== Pseudomonas aeruginosa frr (Ribosome-recycling factor) ==

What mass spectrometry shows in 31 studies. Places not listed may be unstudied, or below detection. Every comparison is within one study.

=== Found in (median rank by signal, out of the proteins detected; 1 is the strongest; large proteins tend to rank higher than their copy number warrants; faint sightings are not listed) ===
cultured cells (Pseudomonas aeruginosa with Pseudomonas phage WCHPA-P1)  no. 130 of 3400 (1 study)
cultured cells  no. 150 of 2500 (22 studies, middle half 120 to 250)
cultured cells (Pseudomonas aeruginosa with Pseudomonas phage phiKZ)  no. 170 of 3000 (2 studies, 120 to 220)
intracellular in epithelial cells (Pseudomonas aeruginosa with Homo sapiens)  no. 220 of 4200 (1 study)
pellicle biofilm  no. 460 of 1800 (1 study)

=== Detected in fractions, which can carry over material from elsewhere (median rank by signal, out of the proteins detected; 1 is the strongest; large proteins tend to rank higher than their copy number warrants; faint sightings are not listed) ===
cultured cells, soluble fraction  no. 87 of 2200 (1 study)
cultured cells, membranes  no. 160 of 3600 (1 study)
cultured cells, cell surface  no. 91 of 930 (1 study)
cultured cells, culture medium  no. 160 of 590 (1 study)
cultured cells, extracellular vesicles  no. 470 of 1800 (1 study)

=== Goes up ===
SsoPox W263I lactonase vs inactive SsoPox 5A8 [Pseudomonas aeruginosa PA14 cultures]: 2.1-fold (n=4)
SsoPox W263I plus GcL lactonases vs inactive SsoPox 5A8 [Pseudomonas aeruginosa PA14 cultures]: 2.3-fold (n=4)
nutrient-replete growth vs 48 h nitrogen starvation [Pseudomonas aeruginosa UCBPP-PA14 cells in MOPS minimal medium]: 2.2-fold (n=4)

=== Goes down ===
carbenicillin (4 h) vs untreated 4 h control [Pseudomonas aeruginosa clinical isolate LESB58 grown in cation-adjusted Mueller-Hinton broth]: 1.9-fold (n=4)
3 h vs 1 h of growth [Pseudomonas aeruginosa PA14 liquid cultures]: 1.9-fold (n=4)
6 h vs 1 h of growth [Pseudomonas aeruginosa PA14 liquid cultures]: 2.4-fold (n=4)
10 h vs 1 h of growth [Pseudomonas aeruginosa PA14 liquid cultures]: 2.1-fold (n=4)